Short-chain specific acyl-CoA dehydrogenase, mitochondrial (ACADS), Bos taurus

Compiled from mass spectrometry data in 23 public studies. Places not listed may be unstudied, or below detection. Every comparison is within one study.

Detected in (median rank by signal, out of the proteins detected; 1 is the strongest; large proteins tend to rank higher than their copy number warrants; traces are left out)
  rumen wall; #34 of 560 (1 study)
  kidney; #190 of 5200 (1 study)
  liver; #94 of 720 (1 study)
  rumen epithelium; #270 of 3000 (1 study)
  sperm; #280 of 1700 (3 studies, 220 to 310)
  granulosa cells; #580 of 4100 (1 study)
  oocytes; #350 of 840 (1 study)
  arcuate nucleus; #880 of 4300 (1 study)
  4-6 cell embryo; #560 of 1600 (1 study)
  longissimus thoracis muscle; #390 of 600 (1 study)
  anterior pituitary; #1000 of 3800 (1 study)
  embryo; #740 of 1700 (1 study)
  testis; #1200 of 4400 (1 study)
  submandibular gland; #1100 of 3100 (1 study)
  myoblasts; #1300 of 4800 (1 study)
  8-12 cell embryo; #820 of 1600 (1 study)
  endometrial epithelial cells; #1100 of 1700 (1 study)
  corpus luteum; #1200 of 1700 (1 study)
  MDBK cells (Bos taurus with Caprine alphaherpesvirus 1); #1600 of 3100 (1 study)
  MDBK cells; #1600 of 3100 (1 study)
  blastocyst; #1400 of 2200 (2 studies, 1300 to 1400)
  peripheral blood lymphocytes; #1300 of 1900 (1 study)

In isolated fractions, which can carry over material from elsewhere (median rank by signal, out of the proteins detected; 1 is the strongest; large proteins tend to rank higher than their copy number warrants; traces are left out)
  heart, mitochondria; #150 of 3500 (1 study)
  endometrium, decellularized extracellular matrix; #550 of 1900 (1 study)

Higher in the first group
  estrous cycle day 8-12 vs day 5-7, in corpus luteum of German Fleckvieh dairy cows: 3x (n=8)
  conventional differentiation medium vs undifferentiated myoblasts in myoblast medium, in primary bovine myoblast lines derived from skeletal muscle and expanded in culture: 1.6x (n=2)

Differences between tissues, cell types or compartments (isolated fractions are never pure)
  endometrium vs oviduct, in Bos taurus decellularized extracellular matrix: 1.6x higher (n=10)